PE P-18:1_14:1

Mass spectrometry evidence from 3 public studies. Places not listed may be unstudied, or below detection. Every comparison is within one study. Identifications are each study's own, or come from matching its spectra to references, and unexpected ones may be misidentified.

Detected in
MCF-7 cells (Homo sapiens)	1 study
A549 cells (Homo sapiens)	1 study

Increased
bone marrow-derived macrophages from male C57BL/6J mice; TLR7 ligand (48 h) vs untreated: quantified only in TLR7 (n=4)
bone marrow-derived macrophages from male C57BL/6J mice; TLR9 ligand (48 h) vs untreated: quantified only in TLR9 (n=4)
bone marrow-derived macrophages differentiated in culture from C57BL/6J mice; TLR7 ligand (48 h) vs untreated: quantified only in TLR7 48 h (n=4)
bone marrow-derived macrophages differentiated in culture from C57BL/6J mice; TLR9 ligand (48 h) vs untreated: quantified only in TLR9 48 h (n=4)
bone marrow-derived macrophages from C57BL/6J mice; TLR2 ligand (48 h) vs untreated: quantified only in WT TLR2 (n=4)